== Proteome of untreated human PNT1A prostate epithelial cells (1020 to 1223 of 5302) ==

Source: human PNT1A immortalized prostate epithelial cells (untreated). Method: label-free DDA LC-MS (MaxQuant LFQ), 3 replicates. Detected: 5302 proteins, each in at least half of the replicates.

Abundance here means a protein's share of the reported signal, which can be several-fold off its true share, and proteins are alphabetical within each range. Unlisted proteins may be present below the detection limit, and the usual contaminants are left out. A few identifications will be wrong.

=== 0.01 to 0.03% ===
gene,protein_name
A0A1W2PNV4,Actin-related protein 2/3 complex subunit 1A
ABCD3,ATP-binding cassette sub-family D member 3
ABCF2,ATP-binding cassette sub-family F member 2
ACADM,"Medium-chain specific acyl-CoA dehydrogenase, mitochondrial"
ACTBL2,Beta-actin-like protein 2
ACTR1A,Alpha-centractin
ACTR2,Actin-related protein 2
AFG3L2,Mitochondrial inner membrane m-AAA protease component AFG3L2
AGK,"Acylglycerol kinase, mitochondrial"
AGPS,"Alkyldihydroxyacetonephosphate synthase, peroxisomal"
AHNAK2,Protein AHNAK2
AP1B1,AP-1 complex subunit beta-1
AP3D1,AP-3 complex subunit delta-1
APRT,Adenine phosphoribosyltransferase
AQR,RNA helicase aquarius
ATAD2,ATPase family AAA domain-containing protein 2
ATP1B3,Sodium/potassium-transporting ATPase subunit beta-3
ATP5MG,"ATP synthase F(0) complex subunit g, mitochondrial"
BLMH,Bleomycin hydrolase
BRIX1,Ribosome biogenesis protein BRX1 homolog
CAP2,Adenylyl cyclase-associated protein 2
CAPZA2,F-actin-capping protein subunit alpha-2
CAVIN3,Caveolae-associated protein 3
CD9,CD9 antigen
CDK4,Cyclin-dependent kinase 4
CENPK,Centromere protein K
CHCHD3,MICOS complex subunit MIC19
CIAPIN1,Anamorsin
CIRBP,Cold-inducible RNA-binding protein
CKMT1A,"Creatine kinase U-type, mitochondrial"
CNDP2,Cytosolic non-specific dipeptidase
CNP,"2',3'-cyclic-nucleotide 3'-phosphodiesterase"
COPE,Coatomer subunit epsilon
COPS3,COP9 signalosome complex subunit 3
COPS6,COP9 signalosome complex subunit 6
COPS7B,COP9 signalosome complex subunit 7b
CORO1B,Coronin-1B
COX6C,Cytochrome c oxidase subunit 6C
CRKL,Crk-like protein
CRYZ,Quinone oxidoreductase
CSNK2A2,Casein kinase II subunit alpha'
CTBP1,C-terminal-binding protein 1
CTPS1,CTP synthase 1
CYRIB,CYFIP-related Rac1 interactor B
DARS2,"Aspartate--tRNA ligase, mitochondrial"
DDX27,Probable ATP-dependent RNA helicase DDX27
DHFR,Dihydrofolate reductase
DHX30,ATP-dependent RNA helicase DHX30
DNAJC13,DnaJ homolog subfamily C member 13
DNAJC9,DnaJ homolog subfamily C member 9
DRG1,Developmentally-regulated GTP-binding protein 1
DYNC1I2,Cytoplasmic dynein 1 intermediate chain 2
DYNC1LI2,Cytoplasmic dynein 1 light intermediate chain 2
DYNLL2,"Dynein light chain 2, cytoplasmic"
ECHS1,"Enoyl-CoA hydratase, mitochondrial"
EDF1,Endothelial differentiation-related factor 1
EFHD2,EF-hand domain-containing protein D2
EIF2A,Eukaryotic translation initiation factor 2A
EIF3G,Eukaryotic translation initiation factor 3 subunit G
EIF3H,Eukaryotic translation initiation factor 3 subunit H
EIF3J,Eukaryotic translation initiation factor 3 subunit J
EIF3M,Eukaryotic translation initiation factor 3 subunit M
EIF5,Eukaryotic translation initiation factor 5
EIF6,Eukaryotic translation initiation factor 6
ERAP2,Endoplasmic reticulum aminopeptidase 2
ESYT2,Extended synaptotagmin-2
F8W031,DUF3456 domain-containing protein
FAF2,FAS-associated factor 2
FAM120A,Constitutive coactivator of PPAR-gamma-like protein 1
FKBP15,FK506-binding protein 15
GAPVD1,GTPase-activating protein and VPS9 domain-containing protein 1
GBE1,"1,4-alpha-glucan-branching enzyme"
GBF1,Golgi-specific brefeldin A-resistance guanine nucleotide exchange factor 1
GDI1,Rab GDP dissociation inhibitor alpha
GEMIN5,Gem-associated protein 5
GFPT2,Glutamine--fructose-6-phosphate aminotransferase [isomerizing] 2
GGH,Gamma-glutamyl hydrolase
GNAS,Guanine nucleotide-binding protein G(s) subunit alpha isoforms XLas
GPS1,COP9 signalosome complex subunit 1
GRPEL1,"GrpE protein homolog 1, mitochondrial"
GSN,Gelsolin
GTF3C1,General transcription factor 3C polypeptide 1
GTF3C4,General transcription factor 3C polypeptide 4
HAT1,Histone acetyltransferase type B catalytic subunit
HLA-C,"HLA class I histocompatibility antigen, C alpha chain"
HMGB3,High mobility group protein B3
HNRNPDL,Heterogeneous nuclear ribonucleoprotein D-like
HSDL2,Hydroxysteroid dehydrogenase-like protein 2
IDH3B,"Isocitrate dehydrogenase [NAD] subunit beta, mitochondrial"
IGF2BP2,Insulin-like growth factor 2 mRNA-binding protein 2
IPO7,Importin-7
IVD,"Isovaleryl-CoA dehydrogenase, mitochondrial"
JPT2,Jupiter microtubule associated homolog 2
KDM3B,Lysine-specific demethylase 3B
KIF4A,Chromosome-associated kinesin KIF4A
LRRC47,Leucine-rich repeat-containing protein 47
LSS,Lanosterol synthase
MESD,LRP chaperone MESD
MME,Neprilysin
MOB1A/MOB1B,MOB kinase activator 1A
MTREX,Exosome RNA helicase MTR4
MYO6,Unconventional myosin-VI
NAPRT,Nicotinate phosphoribosyltransferase
NAXE,NAD(P)H-hydrate epimerase
NCAPG,Condensin complex subunit 3
NCKAP1,Nck-associated protein 1
NDUFA8,NADH dehydrogenase [ubiquinone] 1 alpha subcomplex subunit 8
NDUFS2,"NADH dehydrogenase [ubiquinone] iron-sulfur protein 2, mitochondrial"
NDUFS3,"NADH dehydrogenase [ubiquinone] iron-sulfur protein 3, mitochondrial"
NFKB2,Nuclear factor NF-kappa-B p100 subunit
NHERF1,Na(+)/H(+) exchange regulatory cofactor NHE-RF1
NLN,"Neurolysin, mitochondrial"
NOMO1,BOS complex subunit NOMO1
NOP2,28S rRNA (cytosine(4447)-C(5))-methyltransferase
NUCKS1,Nuclear ubiquitous casein and cyclin-dependent kinase substrate 1
NUP210,Nuclear pore membrane glycoprotein 210
NUP214,Nuclear pore complex protein Nup214
NUP50,Nuclear pore complex protein Nup50
NXN,Nucleoredoxin
OSBP,Oxysterol-binding protein 1
P4HA2,Prolyl 4-hydroxylase subunit alpha-2
PACSIN2,Protein kinase C and casein kinase substrate in neurons protein 2
PALLD,Palladin
PARVA,Alpha-parvin
PATL1,Protein PAT1 homolog 1
PCNP,PEST proteolytic signal-containing nuclear protein
PDCD11,Protein RRP5 homolog
PDCD5,Programmed cell death protein 5
PDLIM1,PDZ and LIM domain protein 1
PDLIM4,PDZ and LIM domain protein 4
PEA15,Astrocytic phosphoprotein PEA-15
PEPD,Xaa-Pro dipeptidase
PGM2,Phosphopentomutase
PGM3,Phosphoacetylglucosamine mutase
PITRM1,"Presequence protease, mitochondrial"
PKN2,Serine/threonine-protein kinase N2
PLCXD3,PI-PLC X domain-containing protein 3
PLD3,5'-3' exonuclease PLD3
PLOD3,Multifunctional procollagen lysine hydroxylase and glycosyltransferase LH3
PLPBP,Pyridoxal phosphate homeostasis protein
POLD1,DNA polymerase delta catalytic subunit
PPME1,Protein phosphatase methylesterase 1
PRMT5,Protein arginine N-methyltransferase 5
PRPF4,U4/U6 small nuclear ribonucleoprotein Prp4
PSAP,Prosaposin
PSMD8,26S proteasome non-ATPase regulatory subunit 8
PSME3,Proteasome activator complex subunit 3
RAD23A,UV excision repair protein RAD23 homolog A
RANBP3,Ran-binding protein 3
RFC2,Replication factor C subunit 2
ROCK2,Rho-associated protein kinase 2
RPS21,Small ribosomal subunit protein eS21
RPS6KA3,Ribosomal protein S6 kinase alpha-3
RRM1,Ribonucleoside-diphosphate reductase large subunit
RTN3,Reticulon-3
SAR1B,Small COPII coat GTPase SAR1B
SART1,U4/U6.U5 tri-snRNP-associated protein 1
SCARB2,Lysosome membrane protein 2
SDHB,"Succinate dehydrogenase [ubiquinone] iron-sulfur subunit, mitochondrial"
SEC16A,Protein transport protein Sec16A
SEC24C,Protein transport protein Sec24C
SEC61A1,Protein transport protein Sec61 subunit alpha isoform 1
SEC63,Translocation protein SEC63 homolog
SF3A2,Splicing factor 3A subunit 2
SHMT1,"Serine hydroxymethyltransferase, cytosolic"
SLC25A12,"Electrogenic aspartate/glutamate antiporter SLC25A12, mitochondrial"
SNRNP40,U5 small nuclear ribonucleoprotein 40 kDa protein
SNU13,NHP2-like protein 1
SNW1,SNW domain-containing protein 1
SON,Protein SON
SRSF10,Serine/arginine-rich splicing factor 10
SRSF5,Serine/arginine-rich splicing factor 5
SSR4,Translocon-associated protein subunit delta
STUB1,E3 ubiquitin-protein ligase CHIP
SUGT1,Protein SGT1 homolog
SUMO1,Small ubiquitin-related modifier 1
TAP2,Antigen peptide transporter 2
TAPBP,Tapasin
TIPRL,TIP41-like protein
TK1,"Thymidine kinase, cytosolic"
TMED7,Transmembrane emp24 domain-containing protein 7
TMEM43,Transmembrane protein 43
TMX1,Thioredoxin-related transmembrane protein 1
TNPO3,Transportin-3
TOMM22,Mitochondrial import receptor subunit TOM22 homolog
TOR1AIP1,Torsin-1A-interacting protein 1
TP53BP1,TP53-binding protein 1
TRIP6,Thyroid receptor-interacting protein 6
TRRAP,Transformation/transcription domain-associated protein
TWF1,Twinfilin-1
TXNL1,Thioredoxin-like protein 1
UBE2M,NEDD8-conjugating enzyme Ubc12
UBLCP1,Ubiquitin-like domain-containing CTD phosphatase 1
UBQLN1,Ubiquilin-1
UFD1,Ubiquitin recognition factor in ER-associated degradation protein 1
UNC45A,Protein unc-45 homolog A
UQCRB,Cytochrome b-c1 complex subunit 7
USP10,Ubiquitin carboxyl-terminal hydrolase 10
VPS26A,Vacuolar protein sorting-associated protein 26A
VPS29,Vacuolar protein sorting-associated protein 29
WDHD1,WD repeat and HMG-box DNA-binding protein 1
XPO5,Exportin-5
ZEB1,Zinc finger E-box-binding homeobox 1
ZW10,Centromere/kinetochore protein zw10 homolog